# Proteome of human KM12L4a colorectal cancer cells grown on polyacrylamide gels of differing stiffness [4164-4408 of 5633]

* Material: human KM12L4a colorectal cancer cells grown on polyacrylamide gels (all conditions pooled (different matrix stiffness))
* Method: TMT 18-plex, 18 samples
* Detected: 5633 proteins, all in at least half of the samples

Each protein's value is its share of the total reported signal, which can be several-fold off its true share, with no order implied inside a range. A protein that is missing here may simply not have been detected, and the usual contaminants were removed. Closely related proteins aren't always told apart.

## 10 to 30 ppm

| Symbol | Description |
| --- | --- |
| AAR2 | Protein AAR2 homolog |
| ABCC3 | ATP-binding cassette sub-family C member 3 |
| ABT1 | Activator of basal transcription 1 |
| ABTB2 | Ankyrin repeat and BTB/POZ domain-containing protein 2 |
| ACSM3 | Acyl-coenzyme A synthetase ACSM3, mitochondrial |
| ACYP1 | Acylphosphatase-1 |
| ADAM17 | Disintegrin and metalloproteinase domain-containing protein 17 |
| AFTPH | Aftiphilin |
| AHNAK2 | Protein AHNAK2 |
| AK6 | Adenylate kinase isoenzyme 6 |
| ALAS1 | 5-aminolevulinate synthase, non-specific, mitochondrial |
| ALG1 | Chitobiosyldiphosphodolichol beta-mannosyltransferase |
| AP1S3 | AP-1 complex subunit sigma-3 |
| ARHGAP10 | Rho GTPase-activating protein 10 |
| ARHGAP27 | Rho GTPase-activating protein 27 |
| ARHGEF10 | Rho guanine nucleotide exchange factor 10 |
| ARL3 | ADP-ribosylation factor-like protein 3 |
| ATP6V0A2 | V-type proton ATPase 116 kDa subunit a 2 |
| BCL2L13 | Bcl-2-like protein 13 |
| BCR | Breakpoint cluster region protein |
| BOLA2 | BolA-like protein 2 |
| BRD8 | Bromodomain-containing protein 8 |
| CAMK1D/CAMK1 | Calcium/calmodulin-dependent protein kinase type 1D |
| CAMLG | Guided entry of tail-anchored proteins factor CAMLG |
| CBX2 | Chromobox protein homolog 2 |
| CDC42BPG | Serine/threonine-protein kinase MRCK gamma |
| CDH3 | Cadherin-3 |
| CDK5 | Cyclin-dependent kinase 5 |
| CGAS | Cyclic GMP-AMP synthase |
| CHML | Rab proteins geranylgeranyltransferase component A 2 |
| CNOT11 | CCR4-NOT transcription complex subunit 11 |
| COL17A1 | Collagen alpha-1(XVII) chain |
| CRELD2 | Protein disulfide isomerase CRELD2 |
| CTU2 | Cytoplasmic tRNA 2-thiolation protein 2 |
| CYP1B1 | Cytochrome P450 1B1 |
| CYTH3 | Cytohesin-3 |
| DFFA | DNA fragmentation factor subunit alpha |
| DIS3L | DIS3-like exonuclease 1 |
| DOCK11 | Dedicator of cytokinesis protein 11 |
| DPH6 | Diphthine--ammonia ligase |
| DPM3 | Dolichol-phosphate mannosyltransferase subunit 3 |
| DPY19L1 | Protein C-mannosyl-transferase DPY19L1 |
| DTNB | Dystrobrevin beta |
| DUSP11 | RNA/RNP complex-1-interacting phosphatase |
| DUSP3 | Dual specificity protein phosphatase 3 |
| ELP2 | Elongator complex protein 2 |
| ERCC6 | DNA excision repair protein ERCC-6 |
| ERCC6L | DNA excision repair protein ERCC-6-like |
| ERCC8 | DNA excision repair protein ERCC-8 |
| ESCO2 | N-acetyltransferase ESCO2 |
| ESS2 | Splicing factor ESS-2 homolog |
| EXOC6 | Exocyst complex component 6 |
| EXOSC5 | Exosome complex component RRP46 |
| EXT2 | Exostosin-2 |
| FAIM | Fas apoptotic inhibitory molecule 1 |
| FAM114A1 | Protein NOXP20 |
| FAM120C | Constitutive coactivator of PPAR-gamma-like protein 2 |
| FAM83D | Protein FAM83D |
| FAS | Tumor necrosis factor receptor superfamily member 6 |
| FHOD1 | FH1/FH2 domain-containing protein 1 |
| FLOT1 | Flotillin-1 |
| FNBP1 | Formin-binding protein 1 |
| FZD6 | Frizzled-6 |
| GET4 | Golgi to ER traffic protein 4 homolog |
| GFUS | GDP-L-fucose synthase |
| GGA3 | ADP-ribosylation factor-binding protein GGA3 |
| GLB1L2 | Beta-galactosidase-1-like protein 2 |
| GMPPA | Mannose-1-phosphate guanylyltransferase regulatory subunit alpha |
| GORAB | RAB6-interacting golgin |
| GPX4 | Phospholipid hydroperoxide glutathione peroxidase GPX4 |
| GSDMD | Gasdermin-D |
| HIF1AN | Hypoxia-inducible factor 1-alpha inhibitor |
| HIGD1A/HIGD1C | HIG1 domain family member 1A, mitochondrial |
| HMGXB4 | HMG domain-containing protein 4 |
| HNF1A | Hepatocyte nuclear factor 1-alpha |
| HPF1 | Histone PARylation factor 1 |
| IFI30 | Gamma-interferon-inducible lysosomal thiol reductase |
| IFT25 | Intraflagellar transport protein 25 homolog |
| IFT74 | Intraflagellar transport protein 74 homolog |
| INO80 | Chromatin-remodeling ATPase INO80 |
| INTS9 | Integrator complex subunit 9 |
| ISG20L2 | Interferon-stimulated 20 kDa exonuclease-like 2 |
| ITPKC | Inositol-trisphosphate 3-kinase C |
| KAT2A | Histone acetyltransferase KAT2A |
| KDM2A | Lysine-specific demethylase 2A |
| KDM2B | Lysine-specific demethylase 2B |
| KHK | Ketohexokinase |
| KIFAP3 | Kinesin-associated protein 3 |
| KMT2D | Histone-lysine N-methyltransferase 2D |
| KSR1 | Kinase suppressor of Ras 1 |
| LGALS8 | Galectin-8 |
| LPIN1 | Phosphatidate phosphatase LPIN1 |
| LYPLAL1 | Lysophospholipase-like protein 1 |
| MANBA | Beta-mannosidase |
| MAP3K5 | Mitogen-activated protein kinase kinase kinase 5 |
| MARVELD2 | MARVEL domain-containing protein 2 |
| MASTL | Serine/threonine-protein kinase greatwall |
| MCUB | Calcium uniporter regulatory subunit MCUb, mitochondrial |
| MED16 | Mediator of RNA polymerase II transcription subunit 16 |
| MED17 | Mediator of RNA polymerase II transcription subunit 17 |
| MED23 | Mediator of RNA polymerase II transcription subunit 23 |
| MFF | Mitochondrial fission factor |
| MICAL1 | [F-actin]-monooxygenase MICAL1 |
| MIOS | GATOR2 complex protein MIOS |
| MLLT1 | Protein ENL |
| MLX | Max-like protein X |
| MTERF3 | Transcription termination factor 3, mitochondrial |
| MTHFSD | Methenyltetrahydrofolate synthase domain-containing protein |
| MTMR1 | Phosphatidylinositol-3-phosphate phosphatase MTMR1 |
| MTX2 | Metaxin-2 |
| N4BP1 | NEDD4-binding protein 1 |
| NAAA | N-acylethanolamine-hydrolyzing acid amidase |
| NAT1 | Arylamine N-acetyltransferase 1 |
| NAXD | ATP-dependent (S)-NAD(P)H-hydrate dehydratase |
| NCOR2 | Nuclear receptor corepressor 2 |
| NCR3LG1 | Natural cytotoxicity triggering receptor 3 ligand 1 |
| NEBL | Nebulette |
| NEK3 | Serine/threonine-protein kinase Nek3 |
| NFX1 | Transcriptional repressor NF-X1 |
| NIPSNAP2 | Protein NipSnap homolog 2 |
| NKTR | NK-tumor recognition protein |
| NSD2 | Histone-lysine N-methyltransferase NSD2 |
| NSMAF | Protein FAN |
| NSUN4 | 5-cytosine rRNA methyltransferase NSUN4 |
| NTPCR | Cancer-related nucleoside-triphosphatase |
| NUP62 | Nuclear pore glycoprotein p62 |
| OXNAD1 | Oxidoreductase NAD-binding domain-containing protein 1 |
| OXSM | 3-oxoacyl-[acyl-carrier-protein] synthase, mitochondrial |
| PACSIN3 | Protein kinase C and casein kinase substrate in neurons protein 3 |
| PARVB | Beta-parvin |
| PBXIP1 | Pre-B-cell leukemia transcription factor-interacting protein 1 |
| PFDN4 | Prefoldin subunit 4 |
| PHF2 | Lysine-specific demethylase PHF2 |
| PHKA1 | Phosphorylase b kinase regulatory subunit alpha, skeletal muscle isoform |
| PI4K2A | Phosphatidylinositol 4-kinase type 2-alpha |
| PIGO | GPI ethanolamine phosphate transferase 3, catalytic subunit |
| PISD | Phosphatidylserine decarboxylase proenzyme, mitochondrial |
| PLBD2 | Putative phospholipase B-like 2 |
| PODXL | Podocalyxin |
| POLG2 | DNA polymerase subunit gamma-2 |
| POLR2C | DNA-directed RNA polymerase II subunit RPB3 |
| POLR2M | DNA-directed RNA polymerase II subunit GRINL1A |
| PPP1R12C | Protein phosphatase 1 regulatory subunit 12C |
| PPP4R1 | Serine/threonine-protein phosphatase 4 regulatory subunit 1 |
| PRIM2 | DNA primase large subunit |
| PRUNE1 | Exopolyphosphatase PRUNE1 |
| PRUNE2 | Protein prune homolog 2 |
| PSD3 | PH and SEC7 domain-containing protein 3 |
| PTDSS2 | Phosphatidylserine synthase 2 |
| PTK2B | Protein-tyrosine kinase 2-beta |
| PTPRZ1 | Receptor-type tyrosine-protein phosphatase zeta |
| PVR | Poliovirus receptor |
| QNG1 | Queuosine 5'-phosphate N-glycosylase/hydrolase |
| RAB4A | Ras-related protein Rab-4A |
| RAD18 | E3 ubiquitin-protein ligase RAD18 |
| RAD23A | UV excision repair protein RAD23 homolog A |
| RAD51AP1 | RAD51-associated protein 1 |
| RALGPS2 | Ras-specific guanine nucleotide-releasing factor RalGPS2 |
| RBM23 | Probable RNA-binding protein 23 |
| RBMXL1 | RNA binding motif protein, X-linked-like-1 |
| RBPJ | Recombining binding protein suppressor of hairless |
| RECQL5 | ATP-dependent DNA helicase Q5 |
| RFX1 | MHC class II regulatory factor RFX1 |
| RNASEH2A | Ribonuclease H2 subunit A |
| RNASET2 | Ribonuclease T2 |
| RNF169 | E3 ubiquitin-protein ligase RNF169 |
| RNF214 | RING finger protein 214 |
| RNGTT | mRNA-capping enzyme |
| RPA3 | Replication protein A 14 kDa subunit |
| RPLP2 | Large ribosomal subunit protein P2 |
| RPP25 | Ribonuclease P protein subunit p25 |
| RSL24D1 | Probable ribosome biogenesis protein RLP24 |
| RXRB | Retinoic acid receptor RXR-beta |
| SCD | Stearoyl-CoA desaturase |
| SCD5 | Stearoyl-CoA desaturase 5 |
| SCO2 | Protein SCO2 homolog, mitochondrial |
| SEC11C | Signal peptidase complex catalytic subunit SEC11C |
| SHOC2 | Leucine-rich repeat protein SHOC-2 |
| SIRT2 | NAD-dependent protein deacetylase sirtuin-2 |
| SLC12A7 | Solute carrier family 12 member 7 |
| SLC1A1 | Excitatory amino acid transporter 3 |
| SLC1A4 | Neutral amino acid transporter A |
| SLC4A4 | Electrogenic sodium bicarbonate cotransporter 1 |
| SNIP1 | Smad nuclear-interacting protein 1 |
| SNX4 | Sorting nexin-4 |
| SNX7 | Sorting nexin-7 |
| SORBS3 | Vinexin |
| SP3 | Transcription factor Sp3 |
| SPDL1 | Protein Spindly |
| SRSF10/SRSF12 | Serine/arginine-rich splicing factor 10 |
| ST7/ST7L | Suppressor of tumorigenicity 7 protein |
| STBD1 | Starch-binding domain-containing protein 1 |
| STEAP3 | Metalloreductase STEAP3 |
| STXBP4 | Syntaxin-binding protein 4 |
| SULT1A3/SULT1A4 | Sulfotransferase 1A3 |
| SYNE3 | Nesprin-3 |
| TAF2 | Transcription initiation factor TFIID subunit 2 |
| TAF5 | Transcription initiation factor TFIID subunit 5 |
| TAF9B | Transcription initiation factor TFIID subunit 9B |
| TBC1D22A | TBC1 domain family member 22A |
| TGFBRAP1 | Transforming growth factor-beta receptor-associated protein 1 |
| TLCD3A | TLC domain-containing protein 3A |
| TLE1/TLE4/TLE2 | Transducin-like enhancer protein 1 |
| TMEM102 | Transmembrane protein 102 |
| TMEM186 | Transmembrane protein 186 |
| TMEM30B | Cell cycle control protein 50B |
| TOMM22 | Mitochondrial import receptor subunit TOM22 homolog |
| TP53BP2 | Apoptosis-stimulating of p53 protein 2 |
| TPBG | Trophoblast glycoprotein |
| TPRKB | EKC/KEOPS complex subunit TPRKB |
| TRA2B | Transformer-2 protein homolog beta |
| TRAPPC4 | Trafficking protein particle complex subunit 4 |
| TRPS1 | Zinc finger transcription factor Trps1 |
| TTC5 | Tetratricopeptide repeat protein 5 |
| TTI2 | TELO2-interacting protein 2 |
| TWNK | Twinkle mtDNA helicase |
| UBE2I | SUMO-conjugating enzyme UBC9 |
| UBN2 | Ubinuclein-2 |
| UBXN4 | UBX domain-containing protein 4 |
| UCKL1 | Uridine-cytidine kinase-like 1 |
| ULBP2/RAET1L/RAET1G | UL16-binding protein 2 |
| UQCRB | Cytochrome b-c1 complex subunit 7 |
| URGCP | Up-regulator of cell proliferation |
| UTP4 | U3 small nucleolar RNA-associated protein 4 homolog |
| VAMP7 | Vesicle-associated membrane protein 7 |
| VRK2 | Serine/threonine-protein kinase VRK2 |
| WDR74 | WD repeat-containing protein 74 |
| WDR76 | WD repeat-containing protein 76 |
| WDR81 | WD repeat-containing protein 81 |
| XYLB | Xylulose kinase |
| ZBTB1 | Zinc finger and BTB domain-containing protein 1 |
| ZBTB7A | Zinc finger and BTB domain-containing protein 7A |
| ZBTB8OS | Protein archease |
| ZC3H7B | Zinc finger CCCH domain-containing protein 7B |
| ZDHHC13 | Palmitoyltransferase ZDHHC13 |
| ZDHHC20 | Palmitoyltransferase ZDHHC20 |
| ZFAND5 | AN1-type zinc finger protein 5 |
| ZFP91 | E3 ubiquitin-protein ligase ZFP91 |
| ZFPL1 | Zinc finger protein-like 1 |
| ZNF100/ZNF431 | Zinc finger protein 100 |
| ZNF121 | Zinc finger protein 121 |
| ZNF280D | Zinc finger protein 280D |
| ZNF556 | Zinc finger protein 556 |
| ZNF629 | Zinc finger protein 629 |
| ZZZ3 | ZZ-type zinc finger-containing protein 3 |